Caenorhabditis elegans dcn-1 (Defective in cullin neddylation protein 1)

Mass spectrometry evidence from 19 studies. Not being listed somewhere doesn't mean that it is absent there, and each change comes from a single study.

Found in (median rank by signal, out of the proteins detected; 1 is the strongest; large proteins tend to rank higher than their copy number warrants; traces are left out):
• embryo	rank 680 of 1900 (1 study)
• L4 larva	rank 2000 of 6000 (1 study)
• whole body	rank 2000 of 5100 (7 studies, 1100 to 2700)
• dauer larva	rank 1500 of 3100 (1 study)
• gravid adult	rank 1700 of 3400 (1 study)
• whole organism	rank 2100 of 4800 (4 studies, 1500 to 2800)
• larva	rank 2000 of 3300 (1 study)
• whole animal	rank 2600 of 5000 (3 studies, 2200 to 3000)
• young adult	rank 3000 of 5200 (2 studies, 2900 to 3000)

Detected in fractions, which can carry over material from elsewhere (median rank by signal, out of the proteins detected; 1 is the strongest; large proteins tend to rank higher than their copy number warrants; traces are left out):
• L4 larva, mitochondria	rank 1300 of 5900 (1 study)